**Cytoplasmic tRNA 2-thiolation protein 1 (CTU1), Homo sapiens**

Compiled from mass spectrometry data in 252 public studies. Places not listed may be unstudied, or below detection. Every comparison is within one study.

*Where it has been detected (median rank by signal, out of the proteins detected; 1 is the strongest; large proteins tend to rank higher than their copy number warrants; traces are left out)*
- imBMEP-A cells	#1600 of 3500 (1 study)
- OPM-2 cells	#2600 of 8100 (1 study)
- H460 cells	#2400 of 6500 (1 study)
- iPSC-derived midbrain progenitor cells	#2600 of 6700 (1 study)
- MAST109 cells	#3100 of 8700 (1 study)
- BE(2)-C cells	#2800 of 7400 (1 study)
- HUVEC-CS cells	#2700 of 5900 (1 study)
- HMy2.C1R cells	#3000 of 7700 (1 study)
- Mast97 cells	#3300 of 8700 (1 study)
- MOLM-13 cells	#2900 of 6600 (2 studies, 1700 to 4200)
- K562 cells	#2900 of 5900 (18 studies, middle half 2000 to 3400)
- HL-60 cells	#2600 of 4600 (2 studies)
- lymphoma cell lines	#3700 of 9100 (1 study)
- KCNR cells	#3600 of 8700 (1 study)
- ovarian tumor	#3600 of 8900 (1 study)
- LP-1 cells	#3500 of 8100 (1 study)
- Merkel cell carcinoma xenograft tumor (Homo sapiens with Mus musculus)	#4000 of 11000 (1 study)
- JeKo-1 cells	#2900 of 5500 (1 study)
- QBI-293 cells	#3300 of 7000 (1 study)
- EA.hy926 cells	#3500 of 7900 (2 studies, 3300 to 3600)
- MEG-01 cells	#3400 of 7400 (1 study)
- BT-474 cells	#3500 of 8000 (2 studies, 1900 to 5100)
- AML cells	#3100 of 6200 (2 studies, 2900 to 3300)
- MD55A3 cells	#3500 of 7700 (1 study)
- HCT116 cells	#3100 of 6100 (20 studies, middle half 2700 to 3900)
- Ramos cells	#3300 of 6700 (2 studies, 3000 to 3600)
- jejunal enteroids	#3300 of 6700 (1 study)
- 1321N1 cells	#4200 of 11000 (1 study)
- U2OS cells	#3600 of 7400 (7 studies, 2800 to 4600)
- RKO cells	#3500 of 7000 (5 studies, 1300 to 3900)
- K029A cells	#3300 of 6300 (1 study)
- OECM-1 cells	#3500 of 6700 (1 study)
- HT-29 cells	#3900 of 8300 (4 studies, 3700 to 4300)
- H1299 cells	#3700 of 7500 (2 studies, 3700 to 3800)
- pancreatic cancer cells	#3600 of 7000 (2 studies, 3500 to 3700)
- liver sinusoidal endothelial cells	#3600 of 6800 (1 study)
- Flp-In T-REx 293 cells	#4000 of 8300 (1 study)
- MCF-7 cells	#3900 of 7900 (8 studies, middle half 3300 to 4900)
- SK-MEL-147 cells	#3900 of 8000 (1 study)
- HCCLM3 cells	#3300 of 5800 (1 study)
- patient-derived tumoroids	#3600 of 6600 (1 study)
- SK-N-BE(2) cells	#3800 of 7600 (1 study)
- U-87 MG cells	#3900 of 7900 (2 studies, 3500 to 4300)
- induced pluripotent stem cells	#4000 of 8000 (7 studies, 2900 to 4900)
- SUM159PT cells	#3600 of 6400 (3 studies, 2300 to 4600)
- MIA PaCa-2 cells	#4000 of 7700 (2 studies, 3100 to 4800)
- KM12C cells	#3800 of 6800 (1 study)
- TEX cells	#3800 of 6800 (1 study)
- T2 cells	#3100 of 4700 (1 study)
- HEK293 cells	#3900 of 7100 (21 studies, middle half 3000 to 4300)
- HEK293T cells	#3900 of 7100 (15 studies, middle half 3000 to 4000)
- MDA-MB-231 cells	#4100 of 7800 (6 studies, 2500 to 5800)
- LS180 cells	#4900 of 11000 (1 study)
- T24 cells	#4200 of 7700 (2 studies, 4000 to 4400)
- RC-K8 cells	#4200 of 7800 (1 study)
- colorectal cancer organoids	#3800 of 6400 (1 study)
- melanoma cells	#4200 of 7400 (1 study)
- MV4-11 cells	#4100 of 7400 (3 studies, 3400 to 5100)
- A375 cells	#4300 of 8000 (4 studies, 4000 to 5500)
- PSN1 cells	#4600 of 8900 (1 study)
- trophectoderm-like cells	#4500 of 8600 (1 study)
- T-REx-293 cells	#4600 of 8900 (1 study)
- H4 cells	#3500 of 5100 (1 study)
- umbilical vein endothelial cells	#3900 of 6200 (2 studies, 3700 to 4000)
- NCI-H1975 cells	#4400 of 7900 (1 study)
- HUVEC	#4400 of 7900 (2 studies, 4200 to 4600)
- SK-MEL-2 cells	#4000 of 6600 (1 study)
- LNCaP cells	#4700 of 8800 (1 study)
- THP-1 cells	#3900 of 6000 (5 studies, 2100 to 4200)
- A549 cells	#4400 of 7800 (6 studies, 3500 to 5000)
- aortic endothelial cells	#4700 of 8600 (1 study)
- Ewing sarcoma cells	#4300 of 7300 (1 study)
- HT-1080 cells	#4700 of 8500 (2 studies, 4100 to 5300)
- UT-7 cells	#3900 of 5900 (1 study)
- A549 cells (Homo sapiens with Influenza A virus)	#3800 of 5600 (1 study)
- SH-SY5Y cells	#4700 of 8700 (5 studies, 3400 to 6500)
- A549 cells (Homo sapiens with Influenza B virus)	#3700 of 5300 (1 study)
- SW480 cells	#4400 of 7400 (6 studies, 2800 to 5100)
- lentoid bodies	#4800 of 8700 (1 study)
- brain endothelial cells	#4800 of 8500 (1 study)
- mesenchymal stem cells	#4500 of 7500 (1 study)
- colorectal tumor	#5200 of 10000 (1 study)
- SW1463 cells	#4800 of 8600 (1 study)
- glioblastoma cells	#4800 of 8700 (2 studies, 4200 to 5500)
- MM.1S cells	#4600 of 7600 (2 studies, 3600 to 5500)
- SW620 cells	#4400 of 6800 (3 studies, 4200 to 4900)
- Jurkat cells	#4600 of 7600 (4 studies, 4100 to 4800)
- KG-1 cells	#4100 of 6000 (1 study)
- MCF10A cells	#4900 of 8400 (2 studies, 4800 to 5000)
- HAP1 cells	#4600 of 7100 (8 studies, middle half 4200 to 4800)
- NALM-6 cells	#4900 of 8100 (1 study)
- NCI-H2030 cells	#4800 of 7900 (1 study)
- LX-2 cells	#4700 of 7300 (2 studies, 4500 to 4800)
- SEM cells	#4900 of 8100 (1 study)
- kidney endothelial cells	#5100 of 8500 (1 study)
- BLM cells	#4800 of 7700 (1 study)
- Flp-In 293 cells	#4800 of 7700 (1 study)
- lung endothelial cells	#5100 of 8500 (1 study)
- cultured cancer cells	#5000 of 8300 (1 study)
- HaCaT cells	#5200 of 9000 (2 studies, 5000 to 5500)
- SK-MEL-28 cells	#5800 of 11000 (1 study)
- DLD-1 cells	#5400 of 9300 (2 studies, 4600 to 6200)
- MFM223 and MDA-MB-231 cells	#4700 of 6900 (1 study)
- H441 cells	#4900 of 7600 (1 study)
- PC-3 cells	#4900 of 7600 (3 studies, 4600 to 5500)
- Huh7 cells	#5100 of 8200 (5 studies, 2000 to 6400)
- A431 cells	#5100 of 8000 (2 studies, 4800 to 5300)
- prostate cancer cells	#5600 of 9600 (1 study)
- LS1034 cells	#5100 of 7900 (1 study)
- HepG2 cells	#5200 of 8200 (3 studies, 4900 to 5200)
- colon organoids	#5000 of 7500 (1 study)
- HMC3 cells	#5200 of 8200 (1 study)
- MDA-MB-468 cells	#6000 of 11000 (1 study)
- cancer cell lines	#5000 of 7300 (1 study)
- liver endothelial cells	#5400 of 8400 (1 study)
- embryonic stem cells	#5300 of 8100 (2 studies, 4600 to 6000)
- LPS141 cells	#5400 of 8200 (1 study)
- PANC-1 cells	#5400 of 8500 (2 studies, 5300 to 5600)
- HEK293 Flp-In cells	#5400 of 8400 (1 study)
- cardiac endothelial cells	#5500 of 8400 (1 study)
- blood outgrowth endothelial cells	#5500 of 8300 (1 study)
- leukemic stem/progenitor cells	#5400 of 7800 (1 study)
- endothelial colony forming cells	#5600 of 8300 (1 study)
- mobilized peripheral blood CD34+ cells	#5800 of 8300 (1 study)
- JJN-3 cells	#5900 of 8400 (1 study)
- NCI-H929 cells	#5900 of 8500 (1 study)
- NCI-H660 cells	#6300 of 9500 (1 study)
- iPSC-derived cardiomyocytes	#6900 of 11000 (1 study)
- foreskin fibroblasts	#6200 of 8800 (1 study)

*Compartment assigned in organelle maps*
- cytosol	U2OS cells, HEK293 cells
- cytosol, including cytoskeleton	HCC827 cells

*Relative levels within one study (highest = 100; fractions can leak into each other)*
- thyroid cancer cells 100, haematopoietic and lymphoid cancer cell lines 92, autonomic ganglia cancer cell lines 76, pleura cancer cell lines 74, down to prostate cancer cell lines 28
- HuH-1 cells 100, HLF cells 56, Huh7 cells 45, PLC/PRF/5 cells 44, down to SNU-387 cells 24
- K562 cells 100, SK-MEL-147 cells 54, SK-MEL-2 cells 47, NCI-H1975 cells 42, down to LPS141 cells 26
- HuH-1 cells 100, HLF cells 55, Huh7 cells 45, PLC/PRF/5 cells 44, down to SNU-387 cells 24
- K562 cells 100, MOLM-16 cells 48, NOMO-1 cells 41

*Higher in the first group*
- osteogenic induction for 14 days vs growth medium (day 0), control shRNA cells, in human ASC/TERT1 adipose-derived mesenchymal stem cells carrying a control shRNA vector: 1.7× (n=3)
- colorectal cancer vs adenoma, in colorectal carcinoma tissue vs colorectal adenoma tissue: 1.6× (n=30)
- hypoxia (1% O2, 1 week) vs normoxia (21% O2), in human HEK293 wild-type cells: 1.9× (n=3)
- elesclomol with CuCl2 vs vehicle (DMSO), in human HT-1080 fibrosarcoma cells: 1.9× (n=3)
- 25 µM mitragynine (24 h) vs DMSO vehicle, in human HT-29 colorectal adenocarcinoma cells: quantified only in 25 µM mitragynine (n=5)
- 50 µM mitragynine (24 h) vs DMSO vehicle, in human HT-29 colorectal adenocarcinoma cells: quantified only in 50 µM mitragynine (n=5)
- iPSC 201B7 vs parental dermal fibroblasts, in human induced pluripotent stem cells 201B7 vs human dermal fibroblasts HDF1388 in culture: 3.1× (n=3)
- erdafitinib-resistant vs parental, in human JMSU1 bladder cancer cells: 1.6× (n=3)
- chronic BRAF-inhibitor resistant vs parental, both DMSO-treated, in human K029A melanoma cells: 1.5× (n=3)
- stimulation (anti-CD3/CD28, IL-12, IL-18, 18 h) vs IL-2 only, in IL-2 expanded human MAIT cells isolated from blood and cultured: 2× (n=4)
- wild-type CXCR4 overexpression vs control, in human MDA-MB-231 breast cancer cells: 8.6× (n=3)
- DNMT3L knockout vs wild type, in chromatin-enriched fraction of human H9 naive pluripotent stem cells: 1.9× (n=3)
- chronic vs acute stimulation at day 8, in in vitro stimulated primary human T cells: 3.3× (n=3)

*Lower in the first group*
- gemcitabine (20 nM, 24 h) vs untreated, in human A375 melanoma cells: 1.6× (n=3)
- gefitinib (48 h) vs untreated, both with control siRNA, in human A431 epidermoid carcinoma cells: 1.4× (n=3)
- PR8 wild-type influenza A virus infection vs mock, in human A549 cells: 1.5× (n=6)
- embryoid bodies vs iPSCs, in embryoid bodies differentiated from human hi12 iPSCs vs human hi12 induced pluripotent stem cells: 1.7× (n=3)
- embryoid body differentiation vs undifferentiated stem cells, in embryoid bodies differentiated from human HS980 embryonic stem cells vs human HS980 embryonic stem cells: 1.6× (n=3)
- auranofin vs untreated control, in human HCT116 colorectal carcinoma cells: quantified only in control (n=3)
- COX6B1 knockout vs wild type, in human HEK293 cells: 2.2× (n=3)
- ATP5F1B knockout vs wild type, in human HEK293 cells: 2.2× (n=3)
- chronic heat stress 39 °C for 4 days vs 37 °C, wild type, in human HEK293T cells: 1.9× (n=3)
- chronic heat stress 39 °C for 4 days vs 37 °C, Hsp90α knockout, in human HEK293T cells: 2.4× (n=3)
- chronic heat stress 39 °C for 4 days vs 37 °C, Hsp90β knockout, in human HEK293T cells: 1.9× (n=3)
- MG132 vs DMSO in complete medium, in human HEK293T cells: 2× (n=4)
- replicative senescent vs proliferative, in total lysate of human IMR90 lung fibroblasts: 1.5× (n=4)
- Ngn2-induced neurons (18 days) vs hiPSCs, in human hiPSC-derived Ngn2-induced neurons vs human hiPSCs: 2.4× (n=2)
- day 7 of neuronal induction vs undifferentiated iPSCs, in human iPSC-derived cells carrying doxycycline-inducible NGN2, cultured feeder-free: 1.6× (n=3)
- day 14 of neuronal induction vs undifferentiated iPSCs, in human iPSC-derived cells carrying doxycycline-inducible NGN2, cultured feeder-free: 1.6× (n=3)
- day 7 of neuronal differentiation vs undifferentiated iPSCs, in human KOLF2.1J iPSCs differentiated into neurons in culture: 2.5× (n=5)
- day 10 of neuronal differentiation vs undifferentiated iPSCs, in human KOLF2.1J iPSCs differentiated into neurons in culture: 2.2× (n=5)
- day 14 of neuronal differentiation vs undifferentiated iPSCs, in human KOLF2.1J iPSCs differentiated into neurons in culture: 2.2× (n=5)
- day 21 of neuronal differentiation vs undifferentiated iPSCs, in human KOLF2.1J iPSCs differentiated into neurons in culture: 2.3× (n=5)
- day 28 of neuronal differentiation vs undifferentiated iPSCs, in human KOLF2.1J iPSCs differentiated into neurons in culture: 1.7× (n=5)
- day 7 of differentiation vs day 0 iPSCs, in human Ff-I01 iPSCs differentiated into hepatocyte-like cells in 2D culture: 2.1× (n=3)
- day 9 of differentiation vs day 0 iPSCs, in human Ff-I01 iPSCs differentiated into hepatocyte-like cells in 2D culture: 1.8× (n=3)
- day 11 of differentiation vs day 0 iPSCs, in human Ff-I01 iPSCs differentiated into hepatocyte-like cells in 2D culture: 2.2× (n=3)
- day 13 of differentiation vs day 0 iPSCs, in human Ff-I01 iPSCs differentiated into hepatocyte-like cells in 2D culture: 2.5× (n=3); this study has 2 more such comparisons
- apical-out suspension culture vs Matrigel culture, both in differentiation medium for 6 days, in human jejunal enteroids derived from adult stem cells: quantified only in Matrigel enteroids (n=4)
- HSP90beta knockout vs empty vector, in human K562 cells: quantified only in Empty vector (n=5)
- co-culture with neural progenitor cells vs spheroids alone, in human MCF-7 breast cancer cells FACS-sorted from 3D spheroids: 1.4× (n=4)
- palbociclib (7 days) vs DMSO, in serum-containing medium, in human MDA-MB-231 breast cancer cells: 1.4× (n=2)
- 100 nM crenolanib vs DMSO control, in human MOLM-14 acute myeloid leukemia cells: 1.5× (n=3)
- PRLX-93936 (500 nM, 10 h) vs DMSO, in human PANC-1 pancreatic cancer cells: 1.7× (n=3)
- RMC-7977 (168 h) vs DMSO, in human PANC-1 pancreatic cancer cells: 2× (n=3)
- 5 uM brequinar (24 h) vs DMSO, in human PaTu-8902 pancreatic cancer cells: 1.6× (n=3)
- day 3 vs day 0 of neuronal induction, 2D culture, in human ReNcell neural stem cells differentiated into neurons: 1.5× (n=2)
- day 8 vs day 0 of neuronal induction, 2D culture, in human ReNcell neural stem cells differentiated into neurons: 1.7× (n=2)
- doxycycline-induced EWSR1-FLI1 knockdown vs untreated, in human SK-ES-1 Ewing sarcoma cells with doxycycline-inducible EWSR1-FLI1 shRNA: 1.6× (n=3)
- Pladienolide B (1.5 nM, 48 h) vs untreated, in human SW620 colorectal adenocarcinoma cells: 1.5× (n=3)
- MVA infection (12 h) vs mock-infected (12 h), in PMA-differentiated human THP-1 macrophages: 1.6× (n=2)
- MVA infection with cytosine arabinoside (12 h) vs mock-infected (12 h), in PMA-differentiated human THP-1 macrophages: 1.6× (n=2)
- prostratin vs untreated, in human U1 promonocytic cells latently infected with HIV-1: 1.5× (n=3)
- DON vs untreated, in human U1 promonocytic cells latently infected with HIV-1: 1.3× (n=3)
- DON plus prostratin vs untreated, in human U1 promonocytic cells latently infected with HIV-1: 1.5× (n=3)
- laminar shear stress vs static, in human umbilical vein endothelial cells (HUVEC) cultured under flow or static conditions: 1.5× (n=4)

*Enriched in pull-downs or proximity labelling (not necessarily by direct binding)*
- GST-Spike tail (1237-1273) pull-down vs GST alone, in glutathione-Sepharose pull-downs from human 293T cell lysate: quantified only in Full tail (n=3)
- GFP-TRIB2 pull-down vs GFP alone, in anti-GFP pull-downs from human HEK293T cells transiently expressing GFP-fusion proteins: quantified only in TRIB2 (n=3)
- Af1521 beads vs empty beads, with wild-type PARP14 expressed, in Af1521 macrodomain pull-downs from human HEK293T cells expressing YFP-PARP14 vs empty control-bead pull-downs from human HEK293T cells expressing YFP-PARP14: quantified only in WT Af1521 (n=5, technical repeats)
- HA-FBXO31(ΔF-box, D334N) pull-down vs no-bait control, untreated cells, in anti-HA pull-downs from FBXO31-knockout human HEK293T cells expressing HA-FBXO31(ΔF-box, D334N) vs FBXO31-knockout human HEK293T cells without HA-tagged bait, anti-HA pull-downs: quantified only in D334N IP (n=3)
- StcE E447D pull-down vs unenriched lysate, in StcE E447D mucin pull-downs from human K562 leukemia cell lysate vs human K562 leukemia cell lysate: 15× (n=3)

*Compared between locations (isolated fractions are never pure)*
- nucleus vs cytosol, resting cells, in Homo sapiens CD4+ T cells: 3.4× lower (n=3)
- membrane/organelle fraction vs cytosol, resting cells, in Homo sapiens CD4+ T cells: 2.1× lower (n=3)
- RKO cells vs iPSCs, in Homo sapiens: 2.2× higher (n=3)

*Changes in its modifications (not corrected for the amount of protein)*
- S200 phosphorylation (Q7Z7A3): LB-100 (4 µM, 12 h) vs untreated, in human SW-480 colorectal adenocarcinoma cells: 1.5× higher (n=4)
- T332 phosphorylation (Q7Z7A3): 30 min anti-IgM stimulation vs unstimulated, both with DMSO solvent, in human BL-2 Burkitt lymphoma cells: 2× lower (n=2)
- T332 phosphorylation (Q7Z7A3): bFGF (50 ng/ml, 5 min) vs PBS, both with Prostetin pretreatment, in human D425 medulloblastoma cells: 1.3× higher (n=3)